**PC 36:3**

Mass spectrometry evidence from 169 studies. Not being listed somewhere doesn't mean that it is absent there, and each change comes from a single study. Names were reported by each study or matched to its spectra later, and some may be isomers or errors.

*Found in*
- blood plasma (Homo sapiens) [20 studies]
- blood serum (Homo sapiens) [12 studies]
- liver (Mus musculus) [12 studies]
- blood plasma (Mus musculus) [10 studies]
- blood plasma (Rattus norvegicus) [6 studies]
- feces (Homo sapiens) [5 studies]
- blood serum (Mus musculus) [5 studies]
- head (Drosophila melanogaster) [3 studies]
- subcutaneous adipose tissue (Homo sapiens) [3 studies]
- cecal contents (Mus musculus) [3 studies]
- retina (Mus musculus) [3 studies]
- skeletal muscle (Mus musculus) [3 studies]
- blood serum (Rattus norvegicus) [3 studies]
- breast cancer cell lines (Homo sapiens) [2 studies]
- kidney cancer cell lines (Homo sapiens) [2 studies]
- liver cancer cell lines (Homo sapiens) [2 studies]
- prostate cancer cell lines (Homo sapiens) [2 studies]
- stomach cancer cell lines (Homo sapiens) [2 studies]
- thyroid cancer cells (Homo sapiens) [2 studies]
- urinary tract cancer cells (Homo sapiens) [2 studies]
- visceral adipose tissue (Homo sapiens) [2 studies]
- urine (Homo sapiens) [2 studies]
- white adipose tissue (Homo sapiens) [2 studies]
- Huh-7 Lok cells (Homo sapiens) [2 studies]
- liver (Homo sapiens) [2 studies]
- feces (Mus musculus) [2 studies]
- peritoneal macrophages (Mus musculus) [2 studies]
- bone marrow-derived macrophages (Mus musculus) [2 studies]
- kidney (Mus musculus) [2 studies]
- sciatic nerve (Mus musculus) [2 studies]
- cerebral cortex (Mus musculus) [2 studies]
- lung airways (Mus musculus) [2 studies]
- liver (Rattus norvegicus) [2 studies]
- feces (microbial community with Homo sapiens) [2 studies]
- eggs (Aedes albopictus) [1 study]
- bulb (Allium sativum) [1 study]
- shoot (Arabidopsis thaliana) [1 study]
- leaf (Arabidopsis thaliana) [1 study]
- root (Arabidopsis thaliana) [1 study]
- blood plasma (Bos taurus) [1 study]
- uterine flush (Bos taurus) [1 study]
- follicular fluid (Bos taurus) [1 study]
- blood serum (Bos taurus) [1 study]
- duodenum (Canis lupus familiaris) [1 study]
- ileum (Canis lupus familiaris) [1 study]
- colon (Canis lupus familiaris) [1 study]
- rectum (Canis lupus familiaris) [1 study]
- blood plasma (Canis lupus familiaris) [1 study]
- skeletal muscle (Danio rerio) [1 study]
- fruit (Fragaria x ananassa) [1 study]
- whole body (Haemonchus contortus) [1 study]
- autonomic ganglia cancer cell lines (Homo sapiens) [1 study]
- biliary tract cancer cell lines (Homo sapiens) [1 study]
- bone cancer cell lines (Homo sapiens) [1 study]
- central nervous system cancer cell lines (Homo sapiens) [1 study]
- endometrium cancer cell lines (Homo sapiens) [1 study]
- haematopoietic and lymphoid cancer cell lines (Homo sapiens) [1 study]
- large intestine cancer cell lines (Homo sapiens) [1 study]
- lung cancer cell lines (Homo sapiens) [1 study]
- esophagus cancer cell lines (Homo sapiens) [1 study]
- ovary cancer cell lines (Homo sapiens) [1 study]
- pancreas cancer cell lines (Homo sapiens) [1 study]
- pleura cancer cell lines (Homo sapiens) [1 study]
- salivary gland cancer cell lines (Homo sapiens) [1 study]
- skin cancer cell lines (Homo sapiens) [1 study]
- soft tissue cancer cell lines (Homo sapiens) [1 study]
- upper aerodigestive tract cancer cell lines (Homo sapiens) [1 study]
- HEK293 cells (Homo sapiens) [1 study]
- MDA-MB-468 cells (Homo sapiens) [1 study]
- SKOV3IP1 cells (Homo sapiens) [1 study]
- adipocytes (Homo sapiens) [1 study]
- kidney (Homo sapiens) [1 study]
- bronchoalveolar lavage fluid (Homo sapiens) [1 study]
- Huh7 cells (Homo sapiens) [1 study]
- vitreous humor (Homo sapiens) [1 study]
- GSC 8-11 cells (Homo sapiens) [1 study]
- pancreatic cyst fluid (Homo sapiens) [1 study]
- skeletal muscle (Homo sapiens) [1 study]
- muscle (Homo sapiens) [1 study]
- cerebrospinal fluid (Homo sapiens) [1 study]
- AML cell lines (Homo sapiens) [1 study]
- B-cell ALL cell lines (Homo sapiens) [1 study]
- B-cell lymphoma cell lines (Homo sapiens) [1 study]
- CML cell lines (Homo sapiens) [1 study]
- Ewing sarcoma cell lines (Homo sapiens) [1 study]
- T-cell ALL cell lines (Homo sapiens) [1 study]
- T-cell lymphoma cell lines (Homo sapiens) [1 study]
- bile duct cancer cell lines (Homo sapiens) [1 study]
- chondrosarcoma cell lines (Homo sapiens) [1 study]
- colorectal cancer cell lines (Homo sapiens) [1 study]
- endometrial cancer cell lines (Homo sapiens) [1 study]
- esophageal cancer cell lines (Homo sapiens) [1 study]
- giant cell tumor cells (Homo sapiens) [1 study]
- glioma cells (Homo sapiens) [1 study]
- other leukemia cell lines (Homo sapiens) [1 study]
- NSCLC cell lines (Homo sapiens) [1 study]
- small cell lung cancer cells (Homo sapiens) [1 study]
- Burkitt lymphoma cell lines (Homo sapiens) [1 study]
- diffuse large B-cell lymphoma cell lines (Homo sapiens) [1 study]
- Hodgkin lymphoma cell lines (Homo sapiens) [1 study]
- medulloblastoma cell lines (Homo sapiens) [1 study]
- melanoma cell lines (Homo sapiens) [1 study]
- mesothelioma cell lines (Homo sapiens) [1 study]
- multiple myeloma cells (Homo sapiens) [1 study]
- neuroblastoma cell lines (Homo sapiens) [1 study]
- osteosarcoma cell lines (Homo sapiens) [1 study]
- ovarian cancer cell lines (Homo sapiens) [1 study]
- pancreatic cancer cell lines (Homo sapiens) [1 study]
- soft tissue sarcoma cells (Homo sapiens) [1 study]
- upper aerodigestive cancer cells (Homo sapiens) [1 study]
- K562 cells (Homo sapiens) [1 study]
- iPSC-derived cardiomyocytes (Homo sapiens) [1 study]
- BT-549 cells (Homo sapiens) [1 study]
- CD4+ T cells (Homo sapiens) [1 study]
- breast milk (Homo sapiens) [1 study]
- jejunum lumen (Homo sapiens) [1 study]
- melanoma xenograft tumor (Homo sapiens with Mus musculus) [1 study]
- esophagus (Homo sapiens) [1 study]
- prostate (Homo sapiens) [1 study]
- 22Rv1 cells (Homo sapiens) [1 study]
- BE(1)N cells (Homo sapiens) [1 study]
- BE(2) cells (Homo sapiens) [1 study]
- CHLA-122 cells (Homo sapiens) [1 study]
- CHLA-136 cells (Homo sapiens) [1 study]
- CHLA-15 cells (Homo sapiens) [1 study]
- CHLA-20 cells (Homo sapiens) [1 study]
- COG-N-144 cells (Homo sapiens) [1 study]
- COG-N-145 cells (Homo sapiens) [1 study]
- induced pluripotent stem cells (Homo sapiens) [1 study]
- pluripotent stem cells (Homo sapiens) [1 study]
- definitive endoderm (Homo sapiens) [1 study]
- anterior foregut endoderm (Homo sapiens) [1 study]
- lung progenitor cells (Homo sapiens) [1 study]
- hepatocytes (Homo sapiens) [1 study]
- HCT116 cells (Homo sapiens) [1 study]
- umbilical cord blood plasma (Homo sapiens) [1 study]
- cord blood plasma (Homo sapiens) [1 study]
- brain organoids (Homo sapiens) [1 study]
- HepG2 cells (Homo sapiens) [1 study]
- prostate cell lines (Homo sapiens) [1 study]
- adipose stem cells (Homo sapiens) [1 study]
- intestinal lumen (Homo sapiens) [1 study]
- stool (Homo sapiens) [1 study]
- HEK293T cells (Homo sapiens) [1 study]
- superior frontal grey matter (Homo sapiens) [1 study]
- superior frontal white matter (Homo sapiens) [1 study]
- superior parietal grey matter (Homo sapiens) [1 study]
- superior parietal white matter (Homo sapiens) [1 study]
- thyroid (Homo sapiens) [1 study]
- A375 cells (Homo sapiens) [1 study]
- hippocampus (Homo sapiens) [1 study]
- HCT116 spheroids (Homo sapiens) [1 study]
- HT-29 spheroids (Homo sapiens) [1 study]
- articular chondrocytes (Homo sapiens) [1 study]
- MIA PaCa-2 cells (Homo sapiens) [1 study]
- frontal cortex (Homo sapiens) [1 study]
- blood (Homo sapiens) [1 study]
- foreskin fibroblasts (Homo sapiens with human cytomegalovirus) [1 study]
- foreskin fibroblasts (Homo sapiens) [1 study]
- foreskin fibroblasts (Homo sapiens with Human betaherpesvirus 5) [1 study]
- umbilical vein endothelial cells (Homo sapiens) [1 study]
- ARPE-19 cells (Homo sapiens) [1 study]
- MRC-5 cells (Homo sapiens) [1 study]
- MRC-9 cells (Homo sapiens) [1 study]
- glioblastoma stem cells (Homo sapiens) [1 study]
- A549 cells (Homo sapiens) [1 study]
- foreskin fibroblasts (Human betaherpesvirus 5) [1 study]
- umbilical vein endothelial cells (Human betaherpesvirus 5) [1 study]
- ARPE-19 cells (Human betaherpesvirus 5) [1 study]
- MRC-5 cells (Human betaherpesvirus 5) [1 study]
- MRC-9 cells (Human betaherpesvirus 5) [1 study]
- leaf (Lactuca sativa) [1 study]
- fruit (Malus domestica) [1 study]
- brain (Mesocricetus auratus) [1 study]
- juvenile whole animal (Metacarcinus magister) [1 study]
- whole animal (Metacarcinus magister) [1 study]
- adrenal gland (Mus musculus) [1 study]
- ear skin (Mus musculus) [1 study]
- testis (Mus musculus) [1 study]
- white adipose tissue (Mus musculus) [1 study]
- embryonic fibroblasts (Mus musculus) [1 study]
- embryonic stem cells (Mus musculus) [1 study]
- induced pluripotent stem cells (Mus musculus) [1 study]
- proximal small intestine (Mus musculus) [1 study]
- distal small intestine (Mus musculus) [1 study]
- gastric antrum (Mus musculus) [1 study]
- gastric corpus (Mus musculus) [1 study]
- dorsal root ganglion (Mus musculus) [1 study]
- epididymal adipose tissue (Mus musculus) [1 study]
- cecum (Mus musculus) [1 study]
- cecum (Mus musculus with Bacteroides thetaiotaomicron) [1 study]
- RAW264.7 cells (Mus musculus) [1 study]
- entorhinal cortex (Mus musculus) [1 study]
- primary visual cortex (Mus musculus) [1 study]
- cortical neurons (Mus musculus) [1 study]
- CH12 cells (Mus musculus) [1 study]
- C2C12 cells (Mus musculus) [1 study]
- blood serum (Mus musculus with Toxoplasma gondii) [1 study]
- heart (Mus musculus) [1 study]
- brain (Mus musculus) [1 study]
- spinal cord (Mus musculus) [1 study]
- adipose tissue (Mus musculus) [1 study]
- lung (Mus musculus) [1 study]
- articular chondrocytes (Mus musculus) [1 study]
- mPDAC1 cells (Mus musculus) [1 study]
- pancreatic cancer cells (Mus musculus) [1 study]
- embryonic cerebral cortex (Mus musculus) [1 study]
- CD4+ T cells (Mus musculus) [1 study]
- portal vein plasma (Mus musculus) [1 study]
- leaf (Ocimum basilicum) [1 study]
- blood serum (Oncorhynchus mykiss) [1 study]
- supraspinatus muscle (Rattus norvegicus) [1 study]
- distal colon (Rattus norvegicus) [1 study]
- colon (Rattus norvegicus) [1 study]
- intestinal neoplasm (Rattus norvegicus) [1 study]
- hippocampus (Rattus norvegicus) [1 study]
- gastrocnemius muscle (Rattus norvegicus) [1 study]
- heart (Rattus norvegicus) [1 study]
- kidney (Rattus norvegicus) [1 study]
- lung (Rattus norvegicus) [1 study]
- brown adipose tissue (Rattus norvegicus) [1 study]
- white adipose tissue (Rattus norvegicus) [1 study]
- fruit (Solanum lycopersicum) [1 study]
- cultured cells (Trypanosoma brucei brucei) [1 study]

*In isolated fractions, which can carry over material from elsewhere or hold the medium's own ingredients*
- culture medium (Homo sapiens) [1 study]
- endometrial mesenchymal stem cells, culture medium (Homo sapiens) [1 study]
- blood plasma, HDL (Homo sapiens) [1 study]
- frontal cortex, extracellular vesicles (Homo sapiens) [1 study]
- gastric antrum, isolated glands (Mus musculus) [1 study]
- gastric corpus, isolated glands (Mus musculus) [1 study]
- RAW264.7 cells, dense microsomes (Mus musculus) [1 study]
- RAW264.7 cells, mitochondria (Mus musculus) [1 study]
- RAW264.7 cells, nucleus (Mus musculus) [1 study]
- RAW264.7 cells, plasma membrane (Mus musculus) [1 study]
- skeletal muscle, mitochondria (Mus musculus) [1 study]
- gastrocnemius muscle, mitochondria (Rattus norvegicus) [1 study]

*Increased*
- LCT-MCT ketogenic diet vs control diet, in plasma of mice bearing WM3311 human melanoma xenografts: 1.6× (n=10)
- long-chain triglyceride ketogenic diet vs control diet, in plasma of mice bearing WM47 human melanoma xenografts: 1.5× (n=7)
- LCT-MCT ketogenic diet vs control diet, in plasma of mice bearing WM47 human melanoma xenografts: 1.6× (n=7)
- MMV000073 vs DMSO, in trophozoite-stage Plasmodium falciparum 3D7 parasites in cultured human red blood cells: 1.9× (n=4)
- esophageal adenocarcinoma vs healthy normal esophagus, in esophageal biopsy tissue from patients: 1.9× (n=10)
- exclusive enteral nutrition diet vs omnivore diet, in stool of healthy adult volunteers: 3.3× (n=10)
- vegan diet vs omnivore diet, in stool of healthy adult volunteers: 2× (n=8)
- CMPD1 (25 µM, 14 days) persister cells vs untreated parent cells, in human RKI1 patient-derived glioblastoma stem cells: 3.7× (n=3)
- db/db diabetic vs db/m control, in kidney of mice: 1.5× (n=5)
- PFOA vs vehicle, in liver of female humanized PPARa mice: 2.3× (n=6)
- PFOA vs vehicle, in liver of male humanized PPARa mice: 2.1× (n=5)
- tung oil-BSA vs fatty acid-free BSA, cells in RPMI, in mouse mPDAC1 pancreatic cancer cells cultured in RPMI: 1.9× (n=3)
- Cre-positive (Myrf loss) vs Cre-negative, 24 weeks after tamoxifen, in spinal cord of Plp1-iCKO-Myrf mice: 1.6× (n=3)
- focal segmental glomerulosclerosis vs healthy, in human urine: 1.9× (n=9)
- minimal change disease vs healthy, in human urine: 1.8× (n=10)

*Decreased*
- high-fat diet vs low-fat control diet, before meal, in blood plasma of rats fed a high-fat diet vs blood plasma of rats fed a low-fat control diet: 1.5× (n=10)
- Sob-AM2 chow vs control chow in Cre-positive mice, 12 weeks after tamoxifen, in brain of Plp1-iCKO-Myrf mice: 1.5× (n=8)
- high-fat diet (placebo water) vs chow diet, in cecal contents of 129S1/SvImJ mice: 3.5× (n=4)
- high-fat diet (placebo water) vs chow diet, in cecal contents of 129S6/SvEvTac mice: 4.3× (n=4)
- high-fat diet (placebo water) vs chow diet, in cecal contents of C57BL/6J mice: 2.1× (n=3)
- pSymA deletion vs wild type, in intracellular metabolites of Sinorhizobium meliloti Rm2011 cells grown in M9 minimal medium with sucrose: 1.8× (n=5)
- 370 µM homocysteine for 48 h vs 100 µM methionine at 0 h, in human MDA-MB-468 breast cancer cells: 1.9× (n=4)

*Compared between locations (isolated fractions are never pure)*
- bone marrow-derived macrophages vs resident peritoneal macrophages, in Mus musculus: 5.3× lower (n=6)